Title: TPR (Nucleoprotein TPR) in Homo sapiens [P12270] (entries 1 to 243 of 1218)

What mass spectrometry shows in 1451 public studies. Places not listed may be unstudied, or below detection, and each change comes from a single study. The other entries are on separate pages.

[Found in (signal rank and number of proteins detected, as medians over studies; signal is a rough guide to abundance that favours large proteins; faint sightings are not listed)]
  embryoid bodies	no. 15 of 7200 (1 study)
  1BR3-hTERT cells	no. 18 of 7400 (1 study)
  RC-K8 cells	no. 19 of 7800 (1 study)
  OCI-Ly1 cells	no. 23 of 7900 (1 study)
  GSC456 glioblastoma stem cells	no. 23 of 7000 (1 study)
  testis	no. 22 of 5700 (1 study)
  ovarian clear cell carcinoma cells	no. 24 of 6100 (1 study)
  iPSC-derived neuronal cells	no. 27 of 7600 (1 study)
  LM2 cells	no. 27 of 7400 (1 study)
  urothelial tumoroids	no. 20 of 3800 (1 study)
  cervical squamous cell carcinoma cells	no. 27 of 6300 (1 study)
  NALM-6 cells	no. 32 of 8100 (1 study)
  SNU-C5 cells	no. 33 of 8000 (1 study)
  SNU-C5 cells (Homo sapiens with Escherichia coli)	no. 36 of 9100 (1 study)
  JJN-3 cells	no. 35 of 8400 (1 study)
  MEL202 R625G-DEG cells	no. 34 of 7900 (1 study)
  giant cell tumor of bone cells	no. 33 of 7000 (1 study)
  urothelial tumor cells	no. 24 of 3700 (1 study)
  MCF7 and T47D cells	no. 36 of 7400 (1 study)
  Hep3B2.1-7 cells	no. 36 of 6600 (1 study)
  osteosarcoma cells	no. 38 of 7100 (1 study)
  KBM-7 cells	no. 40 of 7500 (1 study)
  mammary xenograft tumor (Homo sapiens with Mus musculus)	no. 46 of 8100 (1 study)
  TEX cells	no. 43 of 6800 (1 study)
  SW480 and SW620 cells	no. 34 of 3700 (1 study)
  iPSC-derived neural cells	no. 52 of 8300 (1 study)
  NCI-H929 cells	no. 54 of 8500 (1 study)
  Huh7 cells (Homo sapiens with MERS coronavirus)	no. 52 of 6900 (1 study)
  HLE-B3 cells	no. 44 of 4600 (1 study)
  HaCaT cells (Homo sapiens with Human alphaherpesvirus 1)	no. 50 of 5800 (1 study)
  MDA-MB-231-LM2 cells	no. 50 of 5600 (1 study)
  mesangial cells	no. 56 of 6800 (1 study)
  SNU-423 cells	no. 55 of 6600 (1 study)
  NCM460 cells	no. 25 of 1300 (1 study)
  SF188 cells	no. 36 of 2800 (1 study)
  cultured breast cell line	no. 59 of 6900 (1 study)
  A549-hACE2 cells (Homo sapiens with Severe acute respiratory syndrome coronavirus 2)	no. 60 of 6700 (1 study)
  naive pluripotent stem cells	no. 49 of 4300 (1 study)
  fibroblasts (Homo sapiens with Human betaherpesvirus 5)	no. 62 of 6900 (1 study)
  renal proximal tubular epithelial cells	no. 68 of 7500 (1 study)
  A549-hACE2 cells	no. 65 of 6700 (1 study)
  renal proximal tubular epithelial cells (Homo sapiens with BK polyomavirus)	no. 70 of 7500 (1 study)
  Hs 578T cells	no. 61 of 5600 (2 studies, 48 to 74)
  N/TERT-1 keratinocytes	no. 69 of 6900 (1 study)
  luminal progenitor cells	no. 64 of 5800 (1 study)
  urothelial cells (Homo sapiens with BK polyomavirus)	no. 74 of 7500 (1 study)
  urothelial cells	no. 74 of 7500 (1 study)
  stem cell-derived cerebral organoids	no. 64 of 5600 (1 study)
  iPSC-derived retinal pigment epithelium	no. 76 of 7600 (1 study)
  cancer cell lines	no. 76 of 6900 (2 studies, 60 to 91)
  NCI-H1568 cells	no. 77 of 7200 (1 study)
  pericytes (Homo sapiens with Severe acute respiratory syndrome coronavirus 2)	no. 74 of 6500 (1 study)
  U1 cells (Homo sapiens with Human immunodeficiency virus 1)	no. 76 of 6400 (1 study)
  astrocytes (Homo sapiens with Human immunodeficiency virus 1 with Severe acute respiratory syndrome coronavirus 2)	no. 71 of 5600 (1 study)
  fibroblasts (Homo sapiens with Murine respirovirus)	no. 88 of 7300 (1 study)
  BT-549 cells	no. 80 of 5900 (4 studies, 35 to 960)
  A549 cells (Homo sapiens with Simian adenovirus Y25 with Severe acute respiratory syndrome coronavirus 2)	no. 83 of 6400 (1 study)
  MOLT-4 cells	no. 78 of 5600 (2 studies, 39 to 120)
  acute myeloid leukemia cells	no. 68 of 4300 (1 study)
  Huh7 cells (Homo sapiens with SARS coronavirus)	no. 88 of 6500 (1 study)
  pericytes (Homo sapiens with Human immunodeficiency virus 1 with Severe acute respiratory syndrome coronavirus 2)	no. 89 of 6500 (1 study)
  HFFF-TERT fibroblasts (Homo sapiens with Human betaherpesvirus 5)	no. 94 of 7000 (2 studies, 86 to 100)
  KMS-34 cells	no. 78 of 4700 (1 study)
  lymphoblastoid cells	no. 69 of 3600 (2 studies, 33 to 100)
  T2 cells	no. 79 of 4700 (1 study)
  TIG-3 cells	no. 95 of 6700 (1 study)
  pleura	no. 88 of 5500 (1 study)
  tumor	no. 96 of 6200 (1 study)
  mammary epithelial and breast cancer cell lines	no. 80 of 4300 (1 study)
  THP-1 macrophages (Homo sapiens with Vaccinia virus)	no. 100 of 7200 (1 study)
  Huh7 cells (Homo sapiens with Severe acute respiratory syndrome coronavirus 2)	no. 96 of 5900 (2 studies, 87 to 100)
  synovial membrane	no. 100 of 7000 (1 study)
  HBLAK cells	no. 62 of 2400 (1 study)
  astrocytes (Homo sapiens with Severe acute respiratory syndrome coronavirus 2)	no. 95 of 5600 (1 study)
  Patu-T cells	no. 68 of 2800 (1 study)
  hepatocyte-like cells	no. 77 of 3300 (1 study)
  293T cells (Homo sapiens with Severe acute respiratory syndrome coronavirus 2)	no. 120 of 7600 (1 study)
  ABC-1 cells	no. 80 of 3300 (1 study)
  HCCLM3 cells	no. 110 of 5800 (1 study)
  HFFF2 cells (Homo sapiens with Human betaherpesvirus 5)	no. 120 of 6800 (1 study)
  GP2d cells	no. 110 of 6200 (1 study)
  A549 cells (Homo sapiens with Human adenovirus C serotype 5)	no. 110 of 5600 (1 study)
  HK-2 cells (Homo sapiens with Severe acute respiratory syndrome coronavirus 2)	no. 97 of 4300 (1 study)
  KM12L4a cells	no. 110 of 5600 (1 study)
  bone marrow stromal stem cells	no. 90 of 3700 (1 study)
  peripheral blood mononuclear cells	no. 120 of 5900 (5 studies, 54 to 1800)
  KYSE-270 cells	no. 140 of 8300 (1 study)
  Caco-2 cells (Homo sapiens with Severe acute respiratory syndrome coronavirus 2)	no. 110 of 5100 (4 studies, 91 to 390)
  SK-N-SH cells (Homo sapiens with Severe acute respiratory syndrome coronavirus 2)	no. 100 of 4600 (1 study)
  CD34+ hematopoietic stem/progenitor cells	no. 130 of 7000 (1 study)
  COR-L24 cells	no. 140 of 8500 (1 study)
  1321N1 cells	no. 160 of 11000 (1 study)
  Ewing sarcoma xenograft tumors (Homo sapiens with Mus musculus)	no. 120 of 5600 (1 study)
  AC16 cells (Homo sapiens with Severe acute respiratory syndrome coronavirus 2)	no. 110 of 4400 (1 study)
  SU.86.86 cells	no. 150 of 7900 (1 study)
  C-28/I2 cells	no. 100 of 3800 (1 study)
  fibroblasts (Homo sapiens with human cytomegalovirus)	no. 140 of 6600 (1 study)
  BeWo b30 cells	no. 110 of 4000 (1 study)
  osteoblasts	no. 140 of 7100 (1 study)
  RH36 cells	no. 110 of 4300 (1 study)
  pancreatic neuroendocrine neoplasm	no. 150 of 7000 (1 study)
  retinal pigment epithelium	no. 150 of 7100 (1 study)
  SW1710 cells	no. 90 of 2500 (1 study)
  CHME3 cells	no. 110 of 3800 (1 study)
  TT cells	no. 160 of 8100 (1 study)
  LS180 cells	no. 190 of 11000 (1 study)
  internal thoracic artery endothelial cells	no. 100 of 3000 (1 study)
  LNCaP AI cells	no. 150 of 6700 (1 study)
  HFFF-TERT fibroblasts	no. 160 of 6900 (2 studies, 73 to 250)
  HFFF-TERT fibroblasts (Homo sapiens with Vaccinia virus)	no. 160 of 6900 (2 studies, 80 to 240)
  Panc 10.05 cells	no. 140 of 5500 (1 study)
  HSMM-C3 cells	no. 130 of 4100 (1 study)
  hepatic progenitor cells	no. 120 of 3400 (1 study)
  OMM2.3 cells	no. 120 of 3300 (1 study)
  iPSC-derived cardioids	no. 140 of 4600 (1 study)
  embryonic stem cells	no. 180 of 7100 (6 studies, 43 to 1500)
  HFFF2 cells	no. 180 of 6700 (1 study)
  MD55A3 cells	no. 190 of 7700 (1 study)
  CD4+CCR6+ T cells	no. 150 of 5000 (1 study)
  MDA-MB-468 cells	no. 170 of 5600 (5 studies, 90 to 820)
  pericytes	no. 180 of 6500 (1 study)
  UT-7 cells	no. 170 of 5900 (1 study)
  D283 Med cells	no. 220 of 9600 (1 study)
  valve interstitial cells	no. 200 of 7600 (1 study)
  differentiated neural progenitor cells	no. 180 of 5900 (1 study)
  293T cells	no. 170 of 5400 (2 studies, 120 to 220)
  breast cell lines	no. 110 of 2300 (1 study)
  MRC-5 cells (Homo sapiens with Simian adenovirus Y25 with Severe acute respiratory syndrome coronavirus 2)	no. 180 of 5900 (1 study)
  OCI-AML5 cells	no. 180 of 5900 (1 study)
  bone marrow mesenchymal stem cells	no. 180 of 5500 (2 studies, 73 to 290)
  KG-1 cells	no. 190 of 6000 (1 study)
  kidney tubular epithelial cells	no. 240 of 9200 (1 study)
  iPS cells	no. 140 of 3400 (5 studies, 120 to 1000)
  RS4;11 cells	no. 190 of 5800 (1 study)
  SK-N-BE(2) cells (Homo sapiens with Human alphaherpesvirus 3)	no. 190 of 5600 (1 study)
  K029A cells	no. 210 of 6600 (1 study)
  iPSC-derived astrocytes (Homo sapiens with JC polyomavirus)	no. 230 of 7600 (1 study)
  451Lu cells	no. 170 of 4000 (1 study)
  VM-Cub-1 cells	no. 130 of 2400 (1 study)
  HEL92.1.7 cells	no. 200 of 5800 (1 study)
  PeTa cells	no. 160 of 3700 (1 study)
  SIG-M5 cells	no. 210 of 5800 (1 study)
  SET-2 cells	no. 210 of 5900 (1 study)
  WM239A cells	no. 240 of 7200 (1 study)
  SKM-1 cells	no. 220 of 6000 (1 study)
  HCA2 fibroblasts	no. 130 of 2000 (1 study)
  placental villi	no. 160 of 3200 (1 study)
  HFFF-TERT fibroblasts (Homo sapiens with human cytomegalovirus)	no. 220 of 5800 (1 study)
  SW1990 cells	no. 240 of 7000 (1 study)
  MM6 cells	no. 230 of 5900 (1 study)
  HEK293T cells (Homo sapiens with Human immunodeficiency virus 1)	no. 84 of 800 (1 study)
  Mono-Mac-6 cells	no. 230 of 6000 (1 study)
  WaGa cells (Homo sapiens with Merkel cell polyomavirus)	no. 190 of 4200 (1 study)
  PLB-985 cells	no. 230 of 5900 (1 study)
  ML-2 cells	no. 230 of 5800 (1 study)
  SK-N-SH cells	no. 180 of 3300 (1 study)
  UPMD2 cells	no. 170 of 3200 (1 study)
  gastric cancer cell lines	no. 270 of 7500 (1 study)
  myospheres	no. 160 of 2500 (1 study)
  KG-1a cells	no. 240 of 6000 (1 study)
  lentoid bodies	no. 300 of 8700 (1 study)
  placental villi (Homo sapiens with Zika virus)	no. 180 of 3200 (1 study)
  prefrontal cortex	no. 300 of 8500 (1 study)
  melanoma	no. 280 of 7300 (3 studies, 240 to 1900)
  Ewing sarcoma cells	no. 280 of 7300 (1 study)
  pancreatic stroma	no. 240 of 5300 (1 study)
  nasal mucosa	no. 210 of 4000 (1 study)
  peripheral blood leukemia cells	no. 250 of 5600 (3 studies, 220 to 300)
  OCI-AML2 cells	no. 240 of 5200 (2 studies, 190 to 290)
  MDA-MB-435 cells	no. 150 of 2000 (1 study)
  bladder cancer cell lines	no. 240 of 4900 (1 study)
  peripheral blood AML blasts	no. 250 of 5500 (1 study)
  U937 cells	no. 250 of 5400 (6 studies, 36 to 1000)
  PL-21 cells	no. 260 of 5700 (1 study)
  ME-1 cells	no. 260 of 5800 (1 study)
  cultured cancer cells	no. 310 of 8300 (1 study)
  midbrain organoids	no. 230 of 4400 (2 studies, 130 to 340)
  H9 embryonic stem cells	no. 240 of 4600 (1 study)
  Expi293F cells	no. 200 of 3400 (1 study)
  EOL-1 cells	no. 270 of 5900 (1 study)
  SK-MEL-28 cells	no. 300 of 7000 (2 studies, 180 to 420)
  SD-1 cells	no. 270 of 5700 (1 study)
  SUIT-2.028 cells	no. 150 of 1700 (1 study)
  Kasumi-1 cells	no. 240 of 4500 (3 studies, 51 to 260)
  A549-ACE2 cells	no. 270 of 5700 (3 studies, 19 to 1300)
  NT2-D1 cells	no. 250 of 4800 (1 study)
  skeletal muscle myotubes	no. 210 of 3400 (2 studies, 170 to 250)
  SK-N-SH cells (Homo sapiens with Japanese encephalitis virus)	no. 210 of 3200 (1 study)
  ERα-CALUX cells	no. 250 of 4700 (1 study)
  OECM-1 cells	no. 300 of 6700 (1 study)
  OCI cells	no. 200 of 2900 (1 study)
  RKO cells	no. 270 of 5200 (9 studies, middle half 170 to 340)
  LS1034 cells	no. 330 of 7900 (1 study)
  iPSC-derived cardiac cells	no. 310 of 6800 (1 study)
  SUM159PT cells	no. 280 of 5600 (6 studies, 69 to 1500)
  Burkitt lymphoma tumor	no. 260 of 4900 (1 study)
  A549-ACE2 cells (Homo sapiens with Severe acute respiratory syndrome coronavirus 2)	no. 280 of 5700 (3 studies, 23 to 1200)
  tumor pericytes	no. 280 of 5600 (1 study)
  OKF6/TERT1 cells	no. 240 of 4100 (1 study)
  LM3 cells	no. 280 of 5300 (1 study)
  SaOS-2 cells	no. 290 of 5400 (2 studies, 220 to 350)
  peripheral blood leukocytes	no. 250 of 4100 (1 study)
  MDA-MB-231 cells	no. 250 of 4200 (39 studies, middle half 120 to 760)
  SK-N-SH cells (Homo sapiens with West Nile virus)	no. 220 of 3200 (1 study)
  MRC-5 cells	no. 270 of 4700 (2 studies, 230 to 320)
  SKOV3-IP1 cells	no. 320 of 6300 (1 study)
  92-1 cells	no. 220 of 2900 (1 study)
  MKL-1 cells (Homo sapiens with Merkel cell polyomavirus)	no. 250 of 3900 (1 study)
  SiHa cells (Homo sapiens with Human papillomavirus type 16)	no. 260 of 3900 (1 study)
  pancreatic duct-like organoids	no. 300 of 5200 (2 studies, 170 to 420)
  UM-UC-3 cells	no. 270 of 4100 (2 studies, 260 to 270)
  NB4 cells	no. 300 of 4900 (2 studies, 230 to 370)
  induced pluripotent stem cells	no. 360 of 7000 (20 studies, middle half 240 to 690)
  DKFZ-BT66 cells	no. 320 of 5700 (1 study)
  UPMM3 cells	no. 240 of 3200 (1 study)
  pancreatic stellate cells	no. 280 of 4200 (1 study)
  LNCaP cells	no. 310 of 5000 (8 studies, middle half 160 to 800)
  HL-60 cells	no. 330 of 5400 (5 studies, 73 to 1000)
  activated CD4+ T cells	no. 260 of 3400 (1 study)
  thymus	no. 250 of 3100 (1 study)
  Flp-In T-REx 293 cells	no. 410 of 8300 (1 study)
  SeAx cells	no. 270 of 3500 (1 study)
  proximal tubular epithelial cells	no. 360 of 6400 (1 study)
  WM-266-4 cells	no. 230 of 2500 (1 study)
  pancreatic cancer cell lines	no. 270 of 3500 (1 study)
  iPSC-derived myoblasts	no. 350 of 5700 (1 study)
  UPMM2 cells	no. 250 of 3000 (1 study)
  P12-ICHIKAWA cells	no. 270 of 3300 (1 study)
  ALL-SIL cells	no. 270 of 3300 (1 study)
  A549 cells (Homo sapiens with Influenza A virus)	no. 390 of 7100 (4 studies, 120 to 1200)
  hESC-derived organoids	no. 400 of 7200 (1 study)
  DKFZ-BT40 cells	no. 360 of 5600 (1 study)
  A1847 cells	no. 320 of 4400 (1 study)
  CCRF-CEM cells	no. 290 of 3600 (1 study)
  CD34+ bone marrow cells	no. 310 of 4100 (1 study)
  PEER cells	no. 280 of 3400 (1 study)
  JeKo-1 cells	no. 360 of 5500 (1 study)
  prostate tumor orthograft (Homo sapiens with Mus musculus)	no. 260 of 3000 (1 study)
  HCT116 cells	no. 350 of 5100 (34 studies, middle half 190 to 570)
  BJ-5ta cells	no. 390 of 6400 (1 study)
  kidney tubulointerstitium	no. 400 of 6800 (1 study)
  LOUCY cells	no. 300 of 3600 (1 study)
  HepAD38 cells	no. 330 of 4400 (1 study)